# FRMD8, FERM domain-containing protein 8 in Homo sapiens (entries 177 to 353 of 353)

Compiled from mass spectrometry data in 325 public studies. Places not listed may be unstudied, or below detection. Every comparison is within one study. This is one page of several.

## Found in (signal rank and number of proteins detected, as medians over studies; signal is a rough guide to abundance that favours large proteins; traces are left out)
* OECM-1 cells	no. 4500 of 6700 (1 study)
* KBM-7 cells	no. 4800 of 7500 (1 study)
* Flp-In 293 cells	no. 4900 of 7700 (1 study)
* HEK293T cells	no. 5000 of 8100 (7 studies, 3100 to 6600)
* HepG2 cells	no. 4800 of 7200 (5 studies, 3200 to 4900)
* KM12 cells	no. 4600 of 6700 (1 study)
* PC-3 cells	no. 5100 of 8300 (2 studies)
* LNCaP cells	no. 4900 of 7600 (2 studies, 4000 to 5800)
* induced pluripotent stem cells	no. 5000 of 7900 (7 studies, 3300 to 6500)
* colon goblet cells	no. 4700 of 6800 (1 study)
* SK-MEL-28 cells	no. 5900 of 11000 (1 study)
* SEM cells	no. 5100 of 8100 (1 study)
* breast	no. 4900 of 7300 (1 study)
* CD34+ hematopoietic stem/progenitor cells	no. 4800 of 7000 (1 study)
* 1321N1 cells	no. 6000 of 11000 (1 study)
* LP-1 cells	no. 5200 of 8100 (1 study)
* Jurkat cells	no. 5000 of 7600 (4 studies, 4200 to 6200)
* RKO cells	no. 4900 of 7000 (1 study)
* MV4-11 cells	no. 5000 of 7400 (3 studies, 4400 to 5300)
* MCF10A cells	no. 4900 of 7200 (3 studies, 3700 to 5100)
* T-REx-293 cells	no. 5500 of 8900 (1 study)
* cholangiocytes	no. 5100 of 7500 (1 study)
* BT-549 cells	no. 5000 of 7200 (2 studies, 4900 to 5200)
* fibroblasts	no. 5100 of 7300 (1 study)
* MCF7 and T47D cells	no. 5100 of 7400 (1 study)
* embryonic stem cells	no. 5700 of 9200 (2 studies, 5500 to 5900)
* HAP1 cells	no. 5400 of 8100 (2 studies, 4800 to 5900)
* Mast97 cells	no. 5600 of 8700 (1 study)
* HT-1080 cells	no. 5600 of 8500 (2 studies, 5400 to 5700)
* HMy2.C1R cells	no. 5300 of 7700 (1 study)
* BT-20 cells	no. 5500 of 8100 (1 study)
* DLD-1 cells	no. 5800 of 8900 (3 studies, 3700 to 6200)
* SH-SY5Y cells	no. 5900 of 9000 (4 studies, 4200 to 6600)
* prostate cancer cells	no. 6100 of 9600 (1 study)
* HEK293 cells	no. 6000 of 9000 (3 studies, 5000 to 6800)
* NCI-H660 cells	no. 6200 of 9500 (1 study)
* KCNR cells	no. 5900 of 8700 (1 study)
* SNU-C5 cells (Homo sapiens with Escherichia coli)	no. 6400 of 9100 (1 study)
* Merkel cell carcinoma xenograft tumor (Homo sapiens with Mus musculus)	no. 7200 of 11000 (1 study)

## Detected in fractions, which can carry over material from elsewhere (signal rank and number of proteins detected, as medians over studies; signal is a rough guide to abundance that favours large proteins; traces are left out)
* A549 cells, early endosomes (Homo sapiens with Influenza A virus)	no. 650 of 7400 (1 study)
* A549 cells, late endosomes (Homo sapiens with Influenza A virus)	no. 1300 of 7200 (1 study)

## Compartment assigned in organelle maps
* plasma membrane	U2OS cells, HEK293 cells, THP-1 cells, A549 cells

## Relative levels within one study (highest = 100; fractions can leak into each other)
* upper aerodigestive tract cancer cell lines 100, biliary tract cancer cell lines 100, kidney cancer cell lines 91, autonomic ganglia cancer cell lines 82, down to haematopoietic and lymphoid cancer cell lines 45
* HT-29 cells 100, induced pluripotent stem cells 68, RKO cells 36
* foreskin fibroblasts 100, embryoid bodies 44, embryonic stem cells 41
* Kasumi-10 cells 100, TALL-104 cells 92, MN-60 cells 85, TANOUE cells 79, down to KARPAS-45 cells 42
* KYSE-270 cells 100, SU.86.86 cells 26, TT cells 9, COR-L24 cells 7
* Hep3B cells 100, PLC/PRF/5 cells 92, HLE cells 70, SNU-387 cells 63, down to SNU-182 cells 26
* Hep3B cells 100, PLC/PRF/5 cells 91, HLE cells 71, Huh-6 cells 63, down to PH5CM-LTb1 cells 24
* fractions of MDA-MB-231 cells: small extracellular vesicles 100, motile vesicles 59, blebbisomes 50, large extracellular vesicles 47

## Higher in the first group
* 6 Gy irradiation (48 h) vs untreated, in PBRM1 knockout cells — human 1BR3-hTERT immortalized fibroblasts — 1.7× (n=2)
* CR-1-31-B (10 nM, 36 h) vs DMSO — human A375 melanoma cells — 2.6× (n=4)
* BRAF-inhibitor-resistant A375R vs parental A375, both DMSO-treated — BRAF-inhibitor-resistant human A375R melanoma cells selected with PLX4032 vs human A375 melanoma cells — 1.9× (n=4)
* actinomycin D + nutlin-3a vs untreated — human A549 lung carcinoma cells (lysate) — 13× (n=3)
* NS1 G184R vs NS1 G184 virus (dsRNA-binding mutant, F103/M106 background) — human A549 cells — 2.6× (n=6)
* bleomycin (60 ug/mL, 72 h) vs DMSO control — human A549 lung adenocarcinoma cells — 1.7× (n=5)
* osteogenic induction for 14 days vs growth medium (day 0), mock control cells — human ASC/TERT1 adipose-derived mesenchymal stem cells carrying an empty vector — 1.6× (n=3)
* osteogenic induction for 14 days vs growth medium (day 0), control shRNA cells — human ASC/TERT1 adipose-derived mesenchymal stem cells carrying a control shRNA vector — 1.8× (n=3)
* neoplastic parenchyma vs histologically healthy acinar parenchyma — microdissected parenchymal regions of pancreas from pancreatic ductal adenocarcinoma patients — 2.4× (n=9)
* gefitinib-resistant HCC827/GR vs parental HCC827 — human HCC827 lung adenocarcinoma cells — 1.7× (n=3)
* TGFB1 (10 ng/mL, 48 h) vs untreated — human HCCLM3 hepatocellular carcinoma cells — 1.5× (n=3)
* serum starvation (0.01% FBS, 1 day) vs complete medium — proliferative early-passage human IMR90 lung fibroblasts — 1.5× (n=3)
* induced hepatocytes vs iPSCs, both control — induced hepatocytes differentiated from human iPSCs in culture vs human induced pluripotent stem cells — 1.9× (n=5)
* day 17 of differentiation vs day 0 — human induced pluripotent stem cells differentiated into keratinocytes in culture — 1.5× (n=5)
* passage 0 vs day 17 of differentiation — human induced pluripotent stem cells differentiated into keratinocytes in culture — 1.8× (n=5)
* day 7 of differentiation vs day 0 iPSCs — human Ff-I01 iPSCs differentiated into hepatocyte-like cells in 2D culture — 1.6× (n=3)
* day 9 of differentiation vs day 0 iPSCs — human Ff-I01 iPSCs differentiated into hepatocyte-like cells in 2D culture — 2× (n=3)
* day 11 of differentiation vs day 0 iPSCs — human Ff-I01 iPSCs differentiated into hepatocyte-like cells in 2D culture — 2.7× (n=3)
* day 13 of differentiation vs day 0 iPSCs — human Ff-I01 iPSCs differentiated into hepatocyte-like cells in 2D culture — 4.8× (n=3); this study has 2 more such comparisons
* chronic BRAF-inhibitor resistant vs parental, both DMSO-treated — human K029A melanoma cells — 1.9× (n=3)
* 10 nM R1881 vs ethanol vehicle — human LNCaP cells grown in charcoal-stripped serum medium — 1.6× (n=3)
* STARD7 shRNA knockdown vs control shRNA — human MCF7 breast cancer cells — 1.5× (n=3)
* palbociclib (7 days) vs DMSO, in serum-containing medium — human MDA-MB-231 breast cancer cells — 2.1× (n=2)
* palbociclib (7 days) vs DMSO, serum-free medium for the last 24 h — human MDA-MB-231 breast cancer cells — 1.9× (n=3)
* IFN-γ (48 h) vs no IFN-γ, both with negative control siRNA — human NCI-H1944 lung adenocarcinoma cells — 1.3× (n=3)
* IFN-γ (48 h) vs no IFN-γ, both with PTP4A1 siRNA — human NCI-H1944 lung adenocarcinoma cells — 1.3× (n=3)
* radioresistant OE33R vs parental radiosensitive OE33P — human OE33 oesophageal adenocarcinoma cells — 1.5× (n=4)
* doxycycline-induced CDS2 knockout vs DMSO vehicle — human OMM2.5 uveal melanoma cells expressing Cas9 with a doxycycline-inducible CDS2 sgRNA — 1.3× (n=3)
* RMC-7977 (168 h) vs DMSO — human PANC-1 pancreatic cancer cells — 1.5× (n=3)
* sotorasib (3 days) vs DMSO — human pancreatic ductal adenocarcinoma cells — 1.5× (n=3)
* day 59 duct-like organoids vs day 13 pancreatic progenitors — pancreatic cells differentiated in vitro from human embryonic stem cell line HUES8 — 1.6× (n=3)
* 5 uM brequinar (24 h) vs DMSO — human PaTu-8902 pancreatic cancer cells — 1.6× (n=3)
* 5 uM brequinar (24 h) vs DMSO — human PaTu-8988T pancreatic cancer cells — 1.7× (n=3)
* PC3 prostate cancer cells vs benign RWPE-1 cells, both in MEM — human PC3 prostate cancer cells vs human RWPE-1 benign prostate epithelial cells — 1.6× (n=3)
* day 18 vs day 0 of neuronal induction, 2D culture — human ReNcell neural stem cells differentiated into neurons — 2.2× (n=2)
* day 18 vs day 0 of neuronal induction, 3D culture — human ReNcell neural stem cells differentiated into neurons — 1.7× (n=2)
* FT671 vs DMSO, undifferentiated — human SH-SY5Y neuroblastoma cells — 3.7× (n=3)
* 3D culture vs 2D culture — human SK-HEP-1 hepatocellular carcinoma cells — 2.1× (n=4)
* PMA-differentiated M0 macrophages vs undifferentiated THP-1 monocytes — PMA-differentiated human THP-1 macrophages vs human THP-1 cells — 2.8× (n=3)
* temozolomide for 3 days vs untreated — human U251 glioblastoma cells under continuous temozolomide treatment — 1.7× (n=5)
* temozolomide for 6 days vs untreated — human U251 glioblastoma cells under continuous temozolomide treatment — 1.7× (n=5)

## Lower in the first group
* 22Rv1 prostate cancer cells vs benign RWPE-1 cells, both in MEM — human 22Rv1 prostate cancer cells vs human RWPE-1 benign prostate epithelial cells — 2.2× (n=3)
* 3D culture vs 2D culture — human C3A hepatocellular carcinoma cells — 1.8× (n=3)
* embryoid bodies vs iPSCs — embryoid bodies differentiated from human hi12 iPSCs vs human hi12 induced pluripotent stem cells — 1.3× (n=3)
* indisulam (24 h) vs DMSO — human HCT116 cells — 1.8× (n=6)
* hypoxia (1% O2, 1 week) vs normoxia (21% O2) — human HEK293 wild-type cells — 2.1× (n=3)
* diclofenac vs DMSO vehicle — human HepG2 hepatoma cells — 1.6× (n=3)
* day 4 vs day 0 of neuronal differentiation — H9 human embryonic stem cells differentiating into induced neurons by NGN2 induction — 1.4× (n=2)
* day 6 vs day 0 of neuronal differentiation — H9 human embryonic stem cells differentiating into induced neurons by NGN2 induction — 2.2× (n=2)
* day 8 vs day 0 of neuronal differentiation — H9 human embryonic stem cells differentiating into induced neurons by NGN2 induction — 2.9× (n=2)
* day 10 vs day 0 of neuronal differentiation — H9 human embryonic stem cells differentiating into induced neurons by NGN2 induction — 3.5× (n=2)
* day 12 vs day 0 of neuronal differentiation — H9 human embryonic stem cells differentiating into induced neurons by NGN2 induction — 4.2× (n=2)
* iPSC 201B7 vs parental dermal fibroblasts — human induced pluripotent stem cells 201B7 vs human dermal fibroblasts HDF1388 in culture — 3.6× (n=3)
* JC polyomavirus infection (day 14) vs mock infection — small extracellular vesicles from the supernatant of human iPSC-derived astrocytes — 1.9× (n=4)
* JC polyomavirus infection (day 21) vs mock infection — small extracellular vesicles from the supernatant of human iPSC-derived astrocytes — 2.2× (n=4)
* JC polyomavirus infection (day 28) vs mock infection — small extracellular vesicles from the supernatant of human iPSC-derived astrocytes — 2.5× (n=4)
* day 3 of neuronal differentiation vs undifferentiated iPSCs — human KOLF2.1J iPSCs differentiated into neurons in culture — 1.6× (n=5)
* day 7 of neuronal differentiation vs undifferentiated iPSCs — human KOLF2.1J iPSCs differentiated into neurons in culture — 3.7× (n=5)
* day 10 of neuronal differentiation vs undifferentiated iPSCs — human KOLF2.1J iPSCs differentiated into neurons in culture — 5× (n=5)
* CTL019 CAR-T cells (3 days) vs no CAR-T cells, non-targeting control — human JeKo-1 mantle cell lymphoma cells with CRISPR activation — 1.5× (n=3)
* imatinib-resistant ImR vs parental K562, both drug-free — human K562 chronic myeloid leukemia cells and their imatinib-resistant derivative ImR — 1.9× (n=4)
* PUM2 siRNA vs non-targeting siRNA — human KGN granulosa tumor cells — 1.6× (n=3)
* LNCaP prostate cancer cells vs benign RWPE-1 cells, both in MEM — human LNCaP prostate cancer cells vs human RWPE-1 benign prostate epithelial cells — 1.6× (n=3)
* compound T (48 h) vs DMSO — human LNCaP cells — 1.9× (n=3)
* stimulation (anti-CD3/CD28, IL-12, IL-18, 18 h) vs IL-2 only — IL-2 expanded human MAIT cells isolated from blood and cultured — 1.8× (n=4)
* long-term estrogen-deprived (LTED) vs parental, both serum-starved and unstimulated — human MCF7 breast cancer cells — 2.5× (n=3)
* tamoxifen-resistant (TAMR) vs parental, both serum-starved and unstimulated — human MCF7 breast cancer cells — 2.7× (n=3)
* tamoxifen-resistant (TAMR) cells with 4-hydroxytamoxifen vs parental cells in normal medium — human MCF7 breast cancer cells — 1.9× (n=3)
* long-term estrogen deprivation vs parental regular medium — human MCF7 breast cancer cells — 1.7× (n=3)
* FT709 (10 µM, 24 h) vs DMSO — human MiaPaCa-2 pancreatic cancer cells — 1.6× (n=6)
* WEHI-092 (10 µM, 24 h) vs DMSO — human MiaPaCa-2 pancreatic cancer cells — 1.7× (n=5)
* E14 (1 µM, 18 h) vs DMSO — human MM.1S multiple myeloma cells — 1.8× (n=4)
* IGF1 supplementation vs none, day 3 of differentiation — primary human myotubes differentiated in culture from skeletal muscle myoblasts in serum-free medium — 2.6× (n=4)
* IGF1 supplementation vs none, day 9 of differentiation — primary human myotubes differentiated in culture from skeletal muscle myoblasts in serum-free medium — 2.9× (n=4)
* IGF1 supplementation vs none, day 10 of differentiation — primary human myotubes differentiated in culture from skeletal muscle myoblasts in serum-free medium — 4.5× (n=4)
* day 10 vs day 1 of differentiation, with IGF1 — primary human myotubes differentiated in culture from skeletal muscle myoblasts in serum-free medium — 3.3× (n=4)
* JNJ-64619178 plus indisulam (96 h) vs DMSO — human PSN1 pancreatic cancer cells — 1.5× (n=8)
* 10 µM TBBPA vs DMSO (4 days) — in vitro differentiated human SGBS adipocytes — 1.8× (n=4)
* 10 µM TCBPA vs DMSO (4 days) — in vitro differentiated human SGBS adipocytes — 1.6× (n=4)
* rosiglitazone vs DMSO (8 days) — in vitro differentiated human SGBS adipocytes — 1.6× (n=3)
* 10 µM TBBPA vs DMSO (8 days) — in vitro differentiated human SGBS adipocytes — 2.3× (n=4)
* 10 µM TCBPA vs DMSO (8 days) — in vitro differentiated human SGBS adipocytes — 2.4× (n=4)
* MVA infection (12 h) vs mock-infected (12 h) — PMA-differentiated human THP-1 macrophages — 2.1× (n=2)
* MVA infection with cytosine arabinoside (12 h) vs mock-infected (12 h) — PMA-differentiated human THP-1 macrophages — 2.2× (n=2)
* TBXT-inhibiting DARPin D4 vs control DARPin E3_5, both with IGFBP3 knockout — human UM-Chor1 chordoma cells expressing Cas9 — 1.6× (n=3)

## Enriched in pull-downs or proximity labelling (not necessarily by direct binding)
* wild-type iRhom2-3xHA pull-down vs GFP control — anti-HA immunoprecipitates from human HEK293 cells stably expressing GFP or HA-tagged mouse iRhom2 — quantified only in wild-type iRhom2 (n=3)

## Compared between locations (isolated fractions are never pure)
* late vs early endosomes, infected without amphotericin B — Homo sapiens A549 cells — 2× lower (n=3)
* blood outgrowth endothelial cells vs umbilical vein endothelial cells, both untreated — Homo sapiens — 1.7× higher (n=3)
* isolated cerebral vessels vs bulk cortical tissue — cortical brain tissue of healthy adult humans — 4.2× higher (n=4)
* FOXJ1-positive vs FOXJ1-negative epithelium — laser-microdissected epithelial cells from human fallopian tube lesions and high-grade serous carcinoma — 1.5× lower (n=25)
* foreskin fibroblasts vs HS980 embryonic stem cells — Homo sapiens — 2.4× higher (n=3)
* immortalized HCMEC/D3 cells vs primary HBMVEC — Homo sapiens — 2.7× lower (n=3)
* HT-29 cells vs iPSCs — Homo sapiens — 1.5× higher (n=3)
* MoVes vs small EVs — extracellular vesicles from human MDA-MB-231 breast cancer cells — 1.6× lower (n=3)
* RKO cells vs iPSCs — Homo sapiens — 1.9× lower (n=3)
* type II vs type I fibers, before training — Homo sapiens skeletal muscle — 1.6× higher (n=12)
* fibroblast-like synoviocytes vs mesenchymal stromal cells — Homo sapiens — 3.2× higher (n=5)
* extracellular vesicles vs whole cell lysate — Homo sapiens trophectoderm stem cells — 3.4× higher (n=6)

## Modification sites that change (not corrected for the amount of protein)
* S21 phosphorylation (Q9BZ67): Salmonella infection (30 min) vs uninfected — human HCT116 cells — 1.6× higher (n=3)
* S21 phosphorylation (Q9BZ67): cisplatin for 24 h vs untreated, V5 control cells — human OVCAR5 ovarian cancer cells — 1.8× higher (n=4)
* S21 phosphorylation (Q9BZ67): cisplatin for 24 h vs untreated, V5-CT45 cells — human OVCAR5 ovarian cancer cells — 1.7× higher (n=4)
* S24 phosphorylation (Q9BZ67): cisplatin for 24 h vs untreated, V5 control cells — human OVCAR5 ovarian cancer cells — 1.9× higher (n=4)
* S24 phosphorylation (Q9BZ67): cisplatin for 24 h vs untreated, V5-CT45 cells — human OVCAR5 ovarian cancer cells — 2.3× higher (n=4)
* S408 phosphorylation (Q9BZ67): MRTX1257 (72 h) vs DMSO — human NCI-H358 lung cancer cells — 1.6× higher (n=4)
* S408 phosphorylation (Q9BZ67): vvDD-IL2 vaccinia virus infection vs mock — human PANC-1 pancreatic carcinoma cells — 1.5× lower (n=4)
* S408 phosphorylation (Q9BZ67): kinase-dead DYRK1A(K188R)-SFB vs wild-type DYRK1A-SFB overexpression — human RPE-1 retinal pigment epithelial cells — 1.3× lower (n=4)
* S408 phosphorylation (Q9BZ67): 8 days vs 0 min of differentiation — human pluripotent stem cells differentiating into cerebral organoids — 1.4× higher (n=4)
* S411 phosphorylation (Q9BZ67): 30 min anti-IgM stimulation vs unstimulated, both with DMSO solvent — human BL-2 Burkitt lymphoma cells — 2.1× lower (n=2)
* S439 phosphorylation (Q9BZ67): HBSS starvation (1 h) vs fed DMEM — human A549 cells — 1.8× higher (n=6)
* S439 phosphorylation (Q9BZ67): 30 min anti-IgM stimulation vs unstimulated, both with DMSO solvent — human BL-2 Burkitt lymphoma cells — 1.4× higher (n=2)
* S439 phosphorylation (Q9BZ67): 10% serum (10 min) vs untreated — human cardiac myocytes (HCM) in culture — 1.6× higher (n=4)
* S439 phosphorylation (Q9BZ67): Salmonella infection (30 min) vs uninfected — human HCT116 cells — 1.9× higher (n=3)
* S439 phosphorylation (Q9BZ67): Salmonella infection (2 h) vs uninfected — human HCT116 cells — 1.6× higher (n=3)
* S439 phosphorylation (Q9BZ67): 10% serum (10 min) vs untreated — human ML-1 cells — 2.7× higher (n=4)
* S439 phosphorylation (Q9BZ67): cisplatin for 24 h vs untreated, V5-CT45 cells — human OVCAR5 ovarian cancer cells — 2.1× lower (n=4)
* S439 phosphorylation (Q9BZ67): DYRK1B-SFB overexpression (doxycycline, 36 h) vs DYRK1B control line — human RPE1 epithelial cells — 1.4× higher (n=2)
* S439 phosphorylation (Q9BZ67): 2 µM rosiglitazone vs solvent control — differentiated human SGBS adipocytes at day 12 — 3.4× higher (n=4)
* S439 phosphorylation (Q9BZ67): differentiated adipocytes (solvent) vs preadipocytes — differentiated human SGBS adipocytes at day 12 vs human SGBS preadipocytes — 1.7× higher (n=4)
* S439 phosphorylation (Q9BZ67): LB-100 (4 µM, 12 h) vs untreated — human SW-480 colorectal adenocarcinoma cells — 3× higher (n=4)
* S439 phosphorylation (Q9BZ67): hypoxia and glucose deprivation vs normoxia and glucose-replete — human T24 bladder cancer cells — 1.9× lower (n=3)
* S442 phosphorylation (Q9BZ67): DYRK1B-SFB overexpression (doxycycline, 36 h) vs DYRK1B control line — human RPE1 epithelial cells — 1.4× higher (n=2)
* S446 phosphorylation (Q9BZ67): CRP-XL (10 µg/ml, 5 min) vs resting — washed blood platelets from healthy adult volunteers — 2.7× higher (n=5)
* S446 phosphorylation (Q9BZ67): 10% serum (10 min) vs untreated — human BT-474 cells — 1.8× lower (n=4)
* T419 phosphorylation (Q9BZ67): 10% serum (10 min) vs untreated — human BT-474 cells — 6.3× lower (n=4)
* T419 phosphorylation (Q9BZ67): 10% serum (10 min) vs untreated — human cardiac myocytes (HCM) in culture — 4.3× lower (n=4)
* T438 phosphorylation (Q9BZ67): 30 min anti-IgM stimulation vs unstimulated, both with DMSO solvent — human BL-2 Burkitt lymphoma cells — 1.5× higher (n=2)